# Mus musculus Pla2g1b Phospholipase A2

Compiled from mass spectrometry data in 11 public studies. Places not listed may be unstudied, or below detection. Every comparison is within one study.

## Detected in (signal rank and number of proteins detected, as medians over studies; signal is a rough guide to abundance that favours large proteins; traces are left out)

stomach [#460 of 8000 (2 studies, 100 to 820)]
feces (Mus musculus with microbial community) [#88 of 170 (1 study)]
feces [#220 of 990 (1 study)]
pancreas [#910 of 5300 (2 studies, 790 to 1000)]
cecal contents (microbial community with Mus musculus) [#610 of 1800 (1 study)]
gastric epithelial cells [#1000 of 4400 (1 study)]
urine [#1200 of 2000 (1 study)]
cecum [#2700 of 4200 (1 study)]
intestine [#5000 of 8000 (1 study)]

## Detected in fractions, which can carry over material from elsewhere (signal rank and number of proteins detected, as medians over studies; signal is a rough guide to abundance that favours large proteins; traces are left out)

feces, extracellular proteins (Mus musculus with microbial community) [#110 of 370 (1 study)]

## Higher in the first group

2'-fucosyllactose supplementation vs none, both on a high-fat diet, in faeces of mice: 9.5x (n=9)

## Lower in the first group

germ-free vs conventional microbiota, in cecum of adult female C57BL/6J mice: quantified only in Conventional (n=7)
high-fat diet vs control diet, in faeces of mice: 2.5x (n=9)